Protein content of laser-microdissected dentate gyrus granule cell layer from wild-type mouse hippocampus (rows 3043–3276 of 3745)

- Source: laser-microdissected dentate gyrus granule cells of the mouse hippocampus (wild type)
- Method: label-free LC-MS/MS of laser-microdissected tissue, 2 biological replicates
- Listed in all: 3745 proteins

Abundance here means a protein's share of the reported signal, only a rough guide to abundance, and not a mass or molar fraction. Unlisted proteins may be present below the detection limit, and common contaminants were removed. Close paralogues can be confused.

| Rank | Symbol | Accession | Description | Share (ppm) |
| --- | --- | --- | --- | --- |
| 3043 | Stmn3 | O70166 | Stathmin-3 | 24 |
| 3044 | Coq7 | P97478 | NADPH-dependent 3-demethoxyubiquinone 3-hydroxylase, mitochondrial | 24 |
| 3045 | Hdac6 | Q9Z2V5 | Protein deacetylase HDAC6 | 24 |
| 3046 | Sarm1 | Q6PDS3 | NAD(+) hydrolase SARM1 | 24 |
| 3047 | Trappc10 | Q3TLI0 | Trafficking protein particle complex subunit 10 | 24 |
| 3048 | Syn3 | Q8JZP2 | Synapsin-3 | 24 |
| 3049 | Tacc1 | Q6Y685 | Transforming acidic coiled-coil-containing protein 1 | 23 |
| 3050 | Cntnap2 | Q9CPW0 | Contactin-associated protein-like 2 | 23 |
| 3051 | Prkag2 | Q91WG5 | 5'-AMP-activated protein kinase subunit gamma-2 | 23 |
| 3052 | Cad | B2RQC6 | Multifunctional protein CAD | 23 |
| 3053 | Gstk1 | Q9DCM2 | Glutathione S-transferase kappa 1 | 23 |
| 3054 | Anxa3 | O35639 | Annexin A3 | 23 |
| 3055 | Ate1 | Q9Z2A5 | Arginyl-tRNA--protein transferase 1 | 23 |
| 3056 | Ccdc22 | Q9JIG7 | Coiled-coil domain-containing protein 22 | 23 |
| 3057 | Nat10 | Q8K224 | RNA cytidine acetyltransferase | 23 |
| 3058 | Ahi1 | Q8K3E5 | Jouberin | 23 |
| 3059 | Uqcc2 | Q9CQY6 | Ubiquinol-cytochrome c reductase complex assembly factor 2 | 23 |
| 3060 | Ddhd2 | Q80Y98 | Triacylglycerol hydrolase DDHD2 | 23 |
| 3061 | Upf2 | A2AT37 | Regulator of nonsense transcripts 2 | 23 |
| 3062 | Amdhd2 | Q8JZV7 | N-acetylglucosamine-6-phosphate deacetylase | 23 |
| 3063 | Katnal1 | Q8K0T4 | Katanin p60 ATPase-containing subunit A-like 1 | 23 |
| 3064 | Snph | Q80U23 | Syntaphilin | 23 |
| 3065 | Cacnb1 | Q8R3Z5 | Voltage-dependent L-type calcium channel subunit beta-1 | 23 |
| 3066 | Trip12 | G5E870 | E3 ubiquitin-protein ligase TRIP12 | 23 |
| 3067 | Tmcc2 | Q80W04 | Transmembrane and coiled-coil domains protein 2 | 23 |
| 3068 | Shisa6 | Q3UH99 | Protein shisa-6 | 23 |
| 3069 | Hspa13 | Q8BM72 | Heat shock 70 kDa protein 13 | 23 |
| 3070 | Hid1 | Q8R1F6 | Protein HID1 | 23 |
| 3071 | Evl | P70429 | Ena/VASP-like protein | 23 |
| 3072 | Dock9 | Q8BIK4 | Dedicator of cytokinesis protein 9 | 23 |
| 3073 | Arhgap32 | Q811P8 | Rho GTPase-activating protein 32 | 23 |
| 3074 | Ddrgk1 | Q80WW9 | DDRGK domain-containing protein 1 | 23 |
| 3075 | Btbd8 | D3YUB6 | BTB/POZ domain-containing protein 8 | 23 |
| 3076 | Bcr | Q6PAJ1 | Breakpoint cluster region protein | 23 |
| 3077 | Bpgm | P15327 | Bisphosphoglycerate mutase | 23 |
| 3078 | Tmem38a | Q3TMP8 | Trimeric intracellular cation channel type A | 23 |
| 3079 | Apba1 | B2RUJ5 | Amyloid-beta A4 precursor protein-binding family A member 1 | 23 |
| 3080 | Mccc2 | Q3ULD5 | Methylcrotonoyl-CoA carboxylase beta chain, mitochondrial | 23 |
| 3081 | Mindy1 | Q76LS9 | Ubiquitin carboxyl-terminal hydrolase MINDY-1 | 23 |
| 3082 | Nsun2 | Q1HFZ0 | RNA cytosine C(5)-methyltransferase NSUN2 | 23 |
| 3083 | Hdac1 | O09106 | Histone deacetylase 1 | 23 |
| 3084 | Naa35 | Q6PHQ8 | N-alpha-acetyltransferase 35, NatC auxiliary subunit | 23 |
| 3085 | Scly | Q9JLI6 | Selenocysteine lyase | 23 |
| 3086 | Hscb | Q8K3A0 | Iron-sulfur cluster co-chaperone protein HscB | 22 |
| 3087 | Rrp1 | P56183 | Ribosomal RNA processing protein 1 homolog A | 22 |
| 3088 | Smyd5 | Q3TYX3 | Protein-lysine N-trimethyltransferase SMYD5 | 22 |
| 3089 | Shisa7 | Q8C3Q5 | Protein shisa-7 | 22 |
| 3090 | Polr2j | O08740 | DNA-directed RNA polymerase II subunit RPB11 | 22 |
| 3091 | Slc25a46 | Q9CQS4 | Mitochondrial outer membrane protein SLC25A46 | 22 |
| 3092 | Cuedc2 | Q9CXX9 | CUE domain-containing protein 2 | 22 |
| 3093 | Arl15 | Q8BGR6 | ADP-ribosylation factor-like protein 15 | 22 |
| 3094 | Wtap | Q9ER69 | Pre-mRNA-splicing regulator WTAP | 22 |
| 3095 | Mrps31 | Q61733 | Small ribosomal subunit protein mS31 | 22 |
| 3096 | Aldh1a1 | P24549 | Aldehyde dehydrogenase 1A1 | 22 |
| 3097 | Prrc2a | Q7TSC1 | Protein PRRC2A | 22 |
| 3098 | Nrxn2 | E9Q7X7 | Neurexin-2 | 22 |
| 3099 | Cx3cl1 | O35188 | Fractalkine | 22 |
| 3100 | Uap1l1 | Q3TW96 | UDP-N-acetylhexosamine pyrophosphorylase-like protein 1 | 22 |
| 3101 | Ralgapa1 | Q6GYP7 | Ral GTPase-activating protein subunit alpha-1 | 22 |
| 3102 | Cacna2d2 | Q6PHS9 | Voltage-dependent calcium channel subunit alpha-2/delta-2 | 22 |
| 3103 | Surf4 | Q64310 | Surfeit locus protein 4 | 22 |
| 3104 | Mob1b/Mob1a | Q8BPB0 | MOB kinase activator 1B | 22 |
| 3105 | Rrp12 | Q6P5B0 | RRP12-like protein | 22 |
| 3106 | Hectd1 | Q69ZR2 | E3 ubiquitin-protein ligase HECTD1 | 22 |
| 3107 | Spcs1 | Q9D958 | Signal peptidase complex subunit 1 | 22 |
| 3108 | Cpeb3 | Q7TN99 | Cytoplasmic polyadenylation element-binding protein 3 | 22 |
| 3109 | Kcnip4 | Q6PHZ8 | Kv channel-interacting protein 4 | 22 |
| 3110 | Riox1 | Q9JJF3 | Ribosomal oxygenase 1 | 22 |
| 3111 | Atp6v0c | P63082 | V-type proton ATPase 16 kDa proteolipid subunit c | 22 |
| 3112 | Zyx | Q62523 | Zyxin | 22 |
| 3113 | Zcchc8 | Q9CYA6 | Zinc finger CCHC domain-containing protein 8 | 22 |
| 3114 | Lman2l | P59481 | VIP36-like protein | 22 |
| 3115 | Ufsp2 | Q99K23 | Ufm1-specific protease 2 | 22 |
| 3116 | Tcp11l1 | Q8BTG3 | T-complex protein 11-like protein 1 | 22 |
| 3117 | Rbbp5 | Q8BX09 | Retinoblastoma-binding protein 5 | 22 |
| 3118 | Igbp1 | Q61249 | Immunoglobulin-binding protein 1 | 22 |
| 3119 | Lrrc40 | Q9CRC8 | Leucine-rich repeat-containing protein 40 | 22 |
| 3120 | Pde10a | Q8CA95 | cAMP and cAMP-inhibited cGMP 3',5'-cyclic phosphodiesterase 10A | 22 |
| 3121 | Cdkl5 | Q3UTQ8 | Cyclin-dependent kinase-like 5 | 22 |
| 3122 | Sdhd | Q9CXV1 | Succinate dehydrogenase [ubiquinone] cytochrome b small subunit, mitochondrial | 22 |
| 3123 | Mydgf | Q9CPT4 | Myeloid-derived growth factor | 22 |
| 3124 | Araf | P04627 | Serine/threonine-protein kinase A-Raf | 21 |
| 3125 | Dennd10 | Q9D8N2 | DENN domain-containing protein 10 | 21 |
| 3126 | Thnsl1 | Q8BH55 | Threonine synthase-like 1 | 21 |
| 3127 | Pigt | Q8BXQ2 | GPI-anchor transamidase component PIGT | 21 |
| 3128 | Eif2b2 | Q99LD9 | Translation initiation factor eIF2B subunit beta | 21 |
| 3129 | Rbbp6 | P97868 | E3 ubiquitin-protein ligase RBBP6 | 21 |
| 3130 | Ahdc1 | Q6PAL7 | Transcription factor Gibbin | 21 |
| 3131 | Gtf3c4 | Q8BMQ2 | General transcription factor 3C polypeptide 4 | 21 |
| 3132 | Dync2h1 | Q45VK7 | Cytoplasmic dynein 2 heavy chain 1 | 21 |
| 3133 | Haghl | Q9DB32 | Hydroxyacylglutathione hydrolase-like protein | 21 |
| 3134 | Prdm8 | Q8BZ97 | PR domain zinc finger protein 8 | 21 |
| 3135 | Plxnb1 | Q8CJH3 | Plexin-B1 | 21 |
| 3136 | Tbcc | Q8VCN9 | Tubulin-specific chaperone C | 21 |
| 3137 | Acy1 | Q99JW2 | Aminoacylase-1 | 21 |
| 3138 | Dip2b | Q3UH60 | Disco-interacting protein 2 homolog B | 21 |
| 3139 | Shank3 | Q4ACU6 | SH3 and multiple ankyrin repeat domains protein 3 | 21 |
| 3140 | Kalrn | A2CG49 | Kalirin | 21 |
| 3141 | Abcf3 | Q8K268 | ATP-binding cassette sub-family F member 3 | 21 |
| 3142 | Atl3 | Q91YH5 | Atlastin-3 | 21 |
| 3143 | Nrp2 | O35375 | Neuropilin-2 | 21 |
| 3144 | Rras2 | P62071 | Ras-related protein R-Ras2 | 21 |
| 3145 | Morf4l1 | P60762 | Mortality factor 4-like protein 1 | 21 |
| 3146 | Washc2 | Q6PGL7 | WASH complex subunit 2 | 21 |
| 3147 | Nup50 | Q9JIH2 | Nuclear pore complex protein Nup50 | 21 |
| 3148 | Pafah1b3 | Q61205 | Platelet-activating factor acetylhydrolase IB subunit alpha1 | 21 |
| 3149 | Opalin | Q7M750 | Opalin | 21 |
| 3150 | Dlgap3 | Q6PFD5 | Disks large-associated protein 3 | 20 |
| 3151 | Mtmr9 | Q9Z2D0 | Myotubularin-related protein 9 | 20 |
| 3152 | Phf6 | Q9D4J7 | PHD finger protein 6 | 20 |
| 3153 | Jam3 | Q9D8B7 | Junctional adhesion molecule C | 20 |
| 3154 | Dtymk | P97930 | Thymidylate kinase | 20 |
| 3155 | Dpp10 | Q6NXK7 | Inactive dipeptidyl peptidase 10 | 20 |
| 3156 | Tmem201 | A2A8U2 | Transmembrane protein 201 | 20 |
| 3157 | Stim2 | P83093 | Stromal interaction molecule 2 | 20 |
| 3158 | Mrps30 | Q9D0G0 | Large ribosomal subunit protein mL65 | 20 |
| 3159 | Arfgef1 | G3X9K3 | Brefeldin A-inhibited guanine nucleotide-exchange protein 1 | 20 |
| 3160 | Serpine2 | Q07235 | Glia-derived nexin | 20 |
| 3161 | Akr1b7 | P21300 | Aldo-keto reductase family 1 member B7 | 20 |
| 3162 | Iqcb1 | Q8BP00 | IQ calmodulin-binding motif-containing protein 1 | 20 |
| 3163 | Abraxas2 | Q3TCJ1 | BRISC complex subunit Abraxas 2 | 20 |
| 3164 | Golga4 | Q91VW5 | Golgin subfamily A member 4 | 20 |
| 3165 | Zyg11b | Q3UFS0 | Protein zyg-11 homolog B | 20 |
| 3166 | Ilk | O55222 | Scaffold protein ILK | 20 |
| 3167 | Ttc39c | Q8VE09 | Tetratricopeptide repeat protein 39C | 20 |
| 3168 | Daam1 | Q8BPM0 | Disheveled-associated activator of morphogenesis 1 | 20 |
| 3169 | Adgrl3 | Q80TS3 | Adhesion G protein-coupled receptor L3 | 20 |
| 3170 | Sdf2l1 | Q9ESP1 | Stromal cell-derived factor 2-like protein 1 | 20 |
| 3171 | Arhgap12 | Q8C0D4 | Rho GTPase-activating protein 12 | 20 |
| 3172 | Nop16 | Q9CPT5 | Nucleolar protein 16 | 20 |
| 3173 | Nrdc | Q8BHG1 | Nardilysin | 20 |
| 3174 | Becn1 | O88597 | Beclin-1 | 20 |
| 3175 | Zfyve1 | Q810J8 | Zinc finger FYVE domain-containing protein 1 | 20 |
| 3176 | Bsdc1 | Q80Y55 | BSD domain-containing protein 1 | 20 |
| 3177 | Kifap3 | P70188 | Kinesin-associated protein 3 | 20 |
| 3178 | Mrps34 | Q9JIK9 | Small ribosomal subunit protein mS34 | 20 |
| 3179 | Mpp3 | O88910 | MAGUK p55 subfamily member 3 | 20 |
| 3180 | Asl | Q91YI0 | Argininosuccinate lyase | 20 |
| 3181 | Caap1 | Q8VDY9 | Caspase activity and apoptosis inhibitor 1 | 20 |
| 3182 | Itfg1 | Q99KW9 | T-cell immunomodulatory protein | 20 |
| 3183 | Rsrc1 | Q9DBU6 | Serine/Arginine-related protein 53 | 20 |
| 3184 | Ank1 | Q02357 | Ankyrin-1 | 20 |
| 3185 | Nufip2 | Q5F2E7 | FMR1-interacting protein NUFIP2 | 20 |
| 3186 | Dnajb14 | Q149L6 | DnaJ homolog subfamily B member 14 | 20 |
| 3187 | Nt5c3a | Q9D020 | Cytosolic 5'-nucleotidase 3A | 20 |
| 3188 | Tbr1 | Q64336 | T-box brain protein 1 | 20 |
| 3189 | Osbpl6 | Q8BXR9 | Oxysterol-binding protein-related protein 6 | 20 |
| 3190 | Edc3 | Q8K2D3 | Enhancer of mRNA-decapping protein 3 | 20 |
| 3191 | Mrps7 | Q80X85 | Small ribosomal subunit protein uS7m | 20 |
| 3192 | Nudt9 | Q8BVU5 | ADP-ribose pyrophosphatase, mitochondrial | 20 |
| 3193 | Vwa8 | Q8CC88 | von Willebrand factor A domain-containing protein 8 | 20 |
| 3194 | Exoc8 | Q6PGF7 | Exocyst complex component 8 | 20 |
| 3195 | Bet1l | O35153 | BET1-like protein | 20 |
| 3196 | Ccdc93 | Q7TQK5 | Coiled-coil domain-containing protein 93 | 20 |
| 3197 | Bckdha | P50136 | 2-oxoisovalerate dehydrogenase subunit alpha, mitochondrial | 19 |
| 3198 | Atg2b | Q80XK6 | Autophagy-related protein 2 homolog B | 19 |
| 3199 | Csnk1g3/Csnk1g2 | Q8C4X2 | Casein kinase I isoform gamma-3 | 19 |
| 3200 | Efr3b | Q6ZQ18 | Protein EFR3 homolog B | 19 |
| 3201 | Fah | P35505 | Fumarylacetoacetase | 19 |
| 3202 | Golga3 | P55937 | Golgin subfamily A member 3 | 19 |
| 3203 | Mtmr1 | Q9Z2C4 | Phosphatidylinositol-3-phosphate phosphatase MTMR1 | 19 |
| 3204 | Plcl2 | Q8K394 | Inactive phospholipase C-like protein 2 | 19 |
| 3205 | Cpox | P36552 | Oxygen-dependent coproporphyrinogen-III oxidase, mitochondrial | 19 |
| 3206 | Gsn | P13020 | Gelsolin | 19 |
| 3207 | Gbe1 | Q9D6Y9 | 1,4-alpha-glucan-branching enzyme | 19 |
| 3208 | Apeh | Q8R146 | Acylamino-acid-releasing enzyme | 19 |
| 3209 | Tmed3 | Q78IS1 | Transmembrane emp24 domain-containing protein 3 | 19 |
| 3210 | Gfra1 | P97785 | GDNF family receptor alpha-1 | 19 |
| 3211 | Scg5 | P12961 | Neuroendocrine protein 7B2 | 19 |
| 3212 | Hax1 | O35387 | HCLS1-associated protein X-1 | 19 |
| 3213 | Wdr12 | Q9JJA4 | Ribosome biogenesis protein WDR12 | 19 |
| 3214 | Gopc | Q8BH60 | Golgi-associated PDZ and coiled-coil motif-containing protein | 19 |
| 3215 | Brcc3 | P46737 | Lys-63-specific deubiquitinase BRCC36 | 19 |
| 3216 | Ttc9c | Q810A3 | Tetratricopeptide repeat protein 9C | 19 |
| 3217 | Padi2 | Q08642 | Protein-arginine deiminase type-2 | 19 |
| 3218 | Vps18 | Q8R307 | Vacuolar protein sorting-associated protein 18 homolog | 19 |
| 3219 | Tmem43 | Q9DBS1 | Transmembrane protein 43 | 19 |
| 3220 | Nrp1 | P97333 | Neuropilin-1 | 19 |
| 3221 | Kras | P32883 | GTPase KRas | 19 |
| 3222 | Bag2 | Q91YN9 | BAG family molecular chaperone regulator 2 | 19 |
| 3223 | Letmd1 | Q924L1 | LETM1 domain-containing protein 1 | 19 |
| 3224 | Msrb2 | Q78J03 | Methionine-R-sulfoxide reductase B2, mitochondrial | 19 |
| 3225 | Kcnc3 | Q63959 | Voltage-gated potassium channel KCNC3 | 19 |
| 3226 | Eps15 | P42567 | Epidermal growth factor receptor substrate 15 | 19 |
| 3227 | Svip | Q3UZP4 | Small VCP/p97-interacting protein | 18 |
| 3228 | Nr3c2 | Q8VII8 | Mineralocorticoid receptor | 18 |
| 3229 | Ccdc85a | Q5SP85 | Coiled-coil domain-containing protein 85A | 18 |
| 3230 | Ppp1r1b | Q60829 | Protein phosphatase 1 regulatory subunit 1B | 18 |
| 3231 | Phospho1 | Q8R2H9 | Phosphoethanolamine/phosphocholine phosphatase | 18 |
| 3232 | Gipc1 | Q9Z0G0 | PDZ domain-containing protein GIPC1 | 18 |
| 3233 | Atp9a | O70228 | Probable phospholipid-transporting ATPase IIA | 18 |
| 3234 | Polr2d | Q9D7M8 | DNA-directed RNA polymerase II subunit RPB4 | 18 |
| 3235 | Hmgcl | P38060 | Hydroxymethylglutaryl-CoA lyase, mitochondrial | 18 |
| 3236 | Mrpl37 | Q921S7 | Large ribosomal subunit protein mL37 | 18 |
| 3237 | Bmerb1 | Q8R1Y2 | bMERB domain-containing protein 1 | 18 |
| 3238 | Wnk2 | Q3UH66 | Serine/threonine-protein kinase WNK2 | 18 |
| 3239 | Trappc12 | Q8K2L8 | Trafficking protein particle complex subunit 12 | 18 |
| 3240 | Os9 | Q8K2C7 | Protein OS-9 | 18 |
| 3241 | Lpgat1 | Q91YX5 | Acyl-CoA:lysophosphatidylglycerol acyltransferase 1 | 18 |
| 3242 | Kndc1 | Q0KK55 | Kinase non-catalytic C-lobe domain-containing protein 1 | 18 |
| 3243 | Fn3k | Q9ER35 | Fructosamine-3-kinase | 18 |
| 3244 | Amer2 | Q8CCJ4 | APC membrane recruitment protein 2 | 18 |
| 3245 | Slc30a1 | Q60738 | Proton-coupled zinc antiporter SLC30A1 | 18 |
| 3246 | Usp4 | P35123 | Ubiquitin carboxyl-terminal hydrolase 4 | 18 |
| 3247 | Lactb | Q9EP89 | Serine beta-lactamase-like protein LACTB, mitochondrial | 18 |
| 3248 | Chlsn | Q9CXL3 | Cholesin | 18 |
| 3249 | Arhgap21 | Q6DFV3 | Rho GTPase-activating protein 21 | 18 |
| 3250 | Fahd1 | Q8R0F8 | Oxaloacetate tautomerase FAHD1, mitochondrial | 18 |
| 3251 | Hmgcs1 | Q8JZK9 | Hydroxymethylglutaryl-CoA synthase, cytoplasmic | 18 |
| 3252 | Retreg2 | Q6NS82 | Reticulophagy regulator 2 | 18 |
| 3253 | Ildr2 | B5TVM2 | Immunoglobulin-like domain-containing receptor 2 | 18 |
| 3254 | Rabgef1 | Q9JM13 | Rab5 GDP/GTP exchange factor | 18 |
| 3255 | Dnajc10 | Q9DC23 | DnaJ homolog subfamily C member 10 | 18 |
| 3256 | Vps36 | Q91XD6 | Vacuolar protein-sorting-associated protein 36 | 18 |
| 3257 | Rheb | Q921J2 | GTP-binding protein Rheb | 18 |
| 3258 | Mboat7 | Q8CHK3 | Membrane-bound acylglycerophosphatidylinositol O-acyltransferase MBOAT7 | 18 |
| 3259 | Gnal | Q8CGK7 | Guanine nucleotide-binding protein G(olf) subunit alpha | 18 |
| 3260 | Pja2 | Q80U04 | E3 ubiquitin-protein ligase Praja-2 | 18 |
| 3261 | Mtmr7 | Q9Z2C9 | Phosphatidylinositol-3-phosphate phosphatase MTMR7 | 18 |
| 3262 | Bckdk | O55028 | Branched-chain alpha-ketoacid dehydrogenase kinase | 18 |
| 3263 | Upp1 | P52624 | Uridine phosphorylase 1 | 18 |
| 3264 | Ldb1 | P70662 | LIM domain-binding protein 1 | 18 |
| 3265 | Pon2 | Q62086 | Serum paraoxonase/arylesterase 2 | 17 |
| 3266 | Isca1 | Q9D924 | Iron-sulfur cluster assembly 1 homolog, mitochondrial | 17 |
| 3267 | Mob4 | Q6PEB6 | MOB-like protein phocein | 17 |
| 3268 | Pdk1 | Q8BFP9 | [Pyruvate dehydrogenase (acetyl-transferring)] kinase isozyme 1, mitochondrial | 17 |
| 3269 | Sorcs2 | Q9EPR5 | VPS10 domain-containing receptor SorCS2 | 17 |
| 3270 | Dsp | E9Q557 | Desmoplakin | 17 |
| 3271 | C1qa | P98086 | Complement C1q subcomponent subunit A | 17 |
| 3272 | Phactr1 | Q2M3X8 | Phosphatase and actin regulator 1 | 17 |
| 3273 | Gigyf2 | Q6Y7W8 | GRB10-interacting GYF protein 2 | 17 |
| 3274 | Sirt5 | Q8K2C6 | NAD-dependent protein deacylase sirtuin-5, mitochondrial | 17 |
| 3275 | Mpc1 | P63030 | Mitochondrial pyruvate carrier 1 | 17 |
| 3276 | Snx15 | Q91WE1 | Sorting nexin-15 | 17 |